## Arabidopsis thaliana XTH5 (Probable xyloglucan endotransglucosylase/hydrolase protein 5) [Q9XIW1]

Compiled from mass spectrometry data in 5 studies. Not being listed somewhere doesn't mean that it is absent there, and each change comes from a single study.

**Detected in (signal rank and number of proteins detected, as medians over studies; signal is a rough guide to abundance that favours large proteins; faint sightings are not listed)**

- root [rank 1300 of 4800 (3 studies, 890 to 4800)]
- seedling [rank 3500 of 5000 (1 study)]

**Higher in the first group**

- imbibed (48 h) vs after-ripened seeds, monosomal fraction, in seeds of Arabidopsis thaliana accession Col-0: quantified only in Col IM mono (n=3)

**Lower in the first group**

- 24 h white light vs 0 h (etiolated), in whole seedlings of Arabidopsis thaliana Col-0 grown 3 days in the dark: 2-fold (n=3)
- 72 h white light vs 0 h (etiolated), in whole seedlings of Arabidopsis thaliana Col-0 grown 3 days in the dark: 2.9-fold (n=3)
- 96 h white light vs 0 h (etiolated), in whole seedlings of Arabidopsis thaliana Col-0 grown 3 days in the dark: 2.1-fold (n=3)